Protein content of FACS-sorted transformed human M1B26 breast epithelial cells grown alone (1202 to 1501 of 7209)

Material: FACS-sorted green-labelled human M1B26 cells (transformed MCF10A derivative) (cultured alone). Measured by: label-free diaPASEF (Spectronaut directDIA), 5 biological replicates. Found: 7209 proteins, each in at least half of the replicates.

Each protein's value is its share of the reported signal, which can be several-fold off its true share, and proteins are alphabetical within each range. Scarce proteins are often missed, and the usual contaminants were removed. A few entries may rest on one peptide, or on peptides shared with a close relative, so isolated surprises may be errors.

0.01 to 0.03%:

| Gene | Accession |
| --- | --- |
| AARSD1 | Q9BTE6 |
| AASS | Q9UDR5 |
| ABCC1 | P33527 |
| ABCC3 | O15438 |
| ABCD3 | P28288 |
| ACACB | O00763 |
| ACADSB | P45954 |
| ACIN1 | Q9UKV3 |
| ACOT9 | Q9Y305 |
| ACTR1B | P42025 |
| ACTR3B | Q9P1U1 |
| ALDOC | P09972 |
| ALG5 | Q9Y673 |
| ANAPC7 | Q9UJX3 |
| ANXA6 | P08133 |
| ANXA8L1 | Q5VT79 |
| AP2A1 | O95782 |
| AP2S1 | P53680 |
| AP3B1 | O00203 |
| AP3D1 | O14617 |
| ARFIP1 | P53367 |
| ARHGEF1 | Q92888 |
| ASCC3 | Q8N3C0 |
| ATL3 | Q6DD88 |
| ATP5ME | P56385 |
| ATP5MK | Q96IX5 |
| ATP6V1E1 | P36543 |
| AURKAIP1 | Q9NWT8 |
| BAG6 | P46379 |
| BCAT2 | O15382 |
| BLMH | Q13867 |
| BOP1 | Q14137 |
| BRI3BP | Q8WY22 |
| BRIX1 | Q8TDN6 |
| BROX | Q5VW32 |
| CARM1 | Q86X55 |
| CARS2 | Q9HA77 |
| CAT | P04040 |
| CCDC124 | Q96CT7 |
| CCDC43 | Q96MW1 |
| CD151 | P48509 |
| CEBPB | P17676 |
| CFAP20 | Q9Y6A4 |
| CHD4 | Q14839 |
| CISD2 | Q8N5K1 |
| CKAP5 | Q14008 |
| CLINT1 | Q14677 |
| CLNS1A | P54105 |
| CLPP | Q16740 |
| CLTB | P09497 |
| CNBP | P62633 |
| COASY | Q13057 |
| COLGALT1 | Q8NBJ5 |
| COPG2 | Q9UBF2 |
| COPS2 | P61201 |
| COPS3 | Q9UNS2 |
| COX7A2L | O14548 |
| CPD | O75976 |
| CPSF7 | Q8N684 |
| CPT1A | P50416 |
| CRYBG1 | Q9Y4K1 |
| CRYZ | Q08257 |
| CSDE1 | O75534 |
| CSK | P41240 |
| CSNK1A1 | P48729 |
| CSRP1 | P21291 |
| CTSZ | Q9UBR2 |
| CUL1 | Q13616 |
| CUL4A | Q13619 |
| CYFIP1 | Q7L576 |
| DAZAP1 | Q96EP5 |
| DBN1 | Q16643 |
| DCPS | Q96C86 |
| DDX18 | Q9NVP1 |
| DDX27 | Q96GQ7 |
| DDX54 | Q8TDD1 |
| DDX6 | P26196 |
| DHRS7 | Q9Y394 |
| DHX30 | Q7L2E3 |
| DHX37 | Q8IY37 |
| DIS3 | Q9Y2L1 |
| DNAJC11 | Q9NVH1 |
| DNAJC9 | Q8WXX5 |
| DYNC1I2 | Q13409 |
| DYNC1LI1 | Q9Y6G9 |
| DYNC1LI2 | O43237 |
| ECHDC1 | Q9NTX5 |
| EDF1 | O60869 |
| EHD1 | Q9H4M9 |
| EHD4 | Q9H223 |
| EIF2AK2 | P19525 |
| EIF2B5 | Q13144 |
| ELOB | Q15370 |
| ELP1 | O95163 |
| ERAL1 | O75616 |
| ERI3 | O43414 |
| ERLIN2 | O94905 |
| EXOSC6 | Q5RKV6 |
| FAF2 | Q96CS3 |
| FAM120A | Q9NZB2 |
| FARSA | Q9Y285 |
| FER1L4 | A9Z1Z3 |
| GALE | Q14376 |
| GAPVD1 | Q14C86 |
| GATAD2B | Q8WXI9 |
| GCSH | P23434 |
| GDA | Q9Y2T3 |
| GFPT1 | Q06210 |
| GGCT | O75223 |
| GLG1 | Q92896 |
| GM2A | P17900 |
| GNAI2 | P04899 |
| GPD1L | Q8N335 |
| GPX4 | P36969 |
| GSTK1 | Q9Y2Q3 |
| H1-0 | P07305 |
| H1-10 | Q92522 |
| HADH | Q16836 |
| HARS2 | P49590 |
| HM13 | Q8TCT9 |
| HMGB2 | P26583 |
| HNRNPDL | O14979 |
| IMP4 | Q96G21 |
| IMPA1 | P29218 |
| INF2 | Q27J81 |
| IRF6 | O14896 |
| ISOC1 | Q96CN7 |
| ITGA2 | P17301 |
| KCTD18 | Q6PI47 |
| LMAN2 | Q12907 |
| LRRFIP1 | Q32MZ4 |
| LYAR | Q9NX58 |
| LYPLAL1 | Q5VWZ2 |
| MAL2 | Q969L2 |
| MAP2K1 | Q02750 |
| MARCKS | P29966 |
| MBNL1 | Q9NR56 |
| MEF2D | Q14814 |
| MESD | Q14696 |
| MICOS10 | Q5TGZ0 |
| MISP | Q8IVT2 |
| MKI67 | P46013 |
| MLEC | Q14165 |
| MOGS | Q13724 |
| MOV10 | Q9HCE1 |
| MRPL11 | Q9Y3B7 |
| MRPL13 | Q9BYD1 |
| MRPL24 | Q96A35 |
| MRPL39 | Q9NYK5 |
| MRPL41 | Q8IXM3 |
| MRPL44 | Q9H9J2 |
| MRPL46 | Q9H2W6 |
| MRPL54 | Q6P161 |
| MRPL58 | Q14197 |
| MRPL9 | Q9BYD2 |
| MRPS16 | Q9Y3D3 |
| MRPS18B | Q9Y676 |
| MRPS31 | Q92665 |
| MRPS7 | Q9Y2R9 |
| MSH2 | P43246 |
| MSH6 | P52701 |
| MTHFD2 | P13995 |
| MTREX | P42285 |
| MVD | P53602 |
| MYDGF | Q969H8 |
| NAA16 | Q6N069 |
| NCAPD2 | Q15021 |
| NDUFA13 | Q9P0J0 |
| NDUFC2 | O95298 |
| NDUFS7 | O75251 |
| NDUFV1 | P49821 |
| NDUFV3 | P56181 |
| NHERF1 | O14745 |
| NIPSNAP1 | Q9BPW8 |
| NLN | Q9BYT8 |
| NOB1 | Q9ULX3 |
| NOC2L | Q9Y3T9 |
| NSF | P46459 |
| NTPCR | Q9BSD7 |
| NUDT21 | O43809 |
| NUDT5 | Q9UKK9 |
| NUFIP2 | Q7Z417 |
| NUMA1 | Q14980 |
| NUP107 | P57740 |
| NUP188 | Q5SRE5 |
| NUP205 | Q92621 |
| NUP98 | P52948 |
| NUTF2 | P61970 |
| OXA1L | Q15070 |
| OXCT1 | P55809 |
| P4HA1 | P13674 |
| PACSIN2 | Q9UNF0 |
| PAK2 | Q13177 |
| PDCD10 | Q9BUL8 |
| PDE12 | Q6L8Q7 |
| PDHX | O00330 |
| PDLIM4 | P50479 |
| PDLIM7 | Q9NR12 |
| PFKL | P17858 |
| PGM3 | O95394 |
| PITRM1 | Q5JRX3 |
| PKP3 | Q9Y446 |
| PLRG1 | O43660 |
| PNN | Q9H307 |
| POLR1C | O15160 |
| POLR1E | Q9GZS1 |
| POR | P16435 |
| PPM1G | O15355 |
| PPP1R7 | Q15435 |
| PRPF3 | O43395 |
| PRPF31 | Q8WWY3 |
| PSMG2 | Q969U7 |
| PSPC1 | Q8WXF1 |
| PSPH | P78330 |
| PTGES2 | Q9H7Z7 |
| PTPN11 | Q06124 |
| PYCR2 | Q96C36 |
| RAD23A | P54725 |
| RAE1 | P78406 |
| RAP2B | P61225 |
| RBM17 | Q96I25 |
| RBM27 | Q9P2N5 |
| RCN1 | Q15293 |
| REEP5 | Q00765 |
| RETSAT | Q6NUM9 |
| RPS6KA3 | P51812 |
| RTRAF | Q9Y224 |
| SART3 | Q15020 |
| SCARB1 | Q8WTV0 |
| SCO2 | O43819 |
| SEC13 | P55735 |
| SEC24C | P53992 |
| SEC63 | Q9UGP8 |
| SERPINB8 | P50452 |
| SF1 | Q15637 |
| SH3GL1 | Q99961 |
| SH3PXD2B | A1X283 |
| SKIC8 | Q9GZS3 |
| SLC16A1 | P53985 |
| SLC30A1 | Q9Y6M5 |
| SMC3 | Q9UQE7 |
| SMC4 | Q9NTJ3 |
| SMU1 | Q2TAY7 |
| SNCG | O76070 |
| SNRNP40 | Q96DI7 |
| SNRPC | P09234 |
| SNX6 | Q9UNH7 |
| SPAG9 | O60271 |
| SPCS2 | Q15005 |
| SQSTM1 | Q13501 |
| SRP54 | P61011 |
| SRPRA | P08240 |
| SRRT | Q9BXP5 |
| SRSF10 | O75494 |
| SSR4 | P51571 |
| STT3B | Q8TCJ2 |
| SUMO1 | P63165 |
| SUPT5H | O00267 |
| SYNE2 | Q8WXH0 |
| SYNGR2 | O43760 |
| TBL3 | Q12788 |
| TEX264 | Q9Y6I9 |
| THOP1 | P52888 |
| TIMM21 | Q9BVV7 |
| TIMM44 | O43615 |
| TIPRL | O75663 |
| TM9SF4 | Q92544 |
| TMED7 | Q9Y3B3 |
| TMEM43 | Q9BTV4 |
| TNS4 | Q8IZW8 |
| TOMM20 | Q15388 |
| TPD52 | P55327 |
| TRIM29 | Q14134 |
| TSFM | P43897 |
| TSN | Q15631 |
| TSR1 | Q2NL82 |
| TUBA1C | Q9BQE3 |
| TUT4 | Q5TAX3 |
| TWF2 | Q6IBS0 |
| U2SURP | O15042 |
| UBE2E3 | Q969T4 |
| UBLCP1 | Q8WVY7 |
| UBQLN1 | Q9UMX0 |
| UFD1 | Q92890 |
| UFL1 | O94874 |
| UNC45A | Q9H3U1 |
| UQCR10 | Q9UDW1 |
| USP7 | Q93009 |
| USP9X | Q93008 |
| UTP18 | Q9Y5J1 |
| UTP20 | O75691 |
| VAMP2 | P63027 |
| VBP1 | P61758 |
| WDR3 | Q9UNX4 |
| WDR43 | Q15061 |
| XRN2 | Q9H0D6 |
| YKT6 | O15498 |
| ZFR | Q96KR1 |
| ZNF622 | Q969S3 |
| ZYX | Q15942 |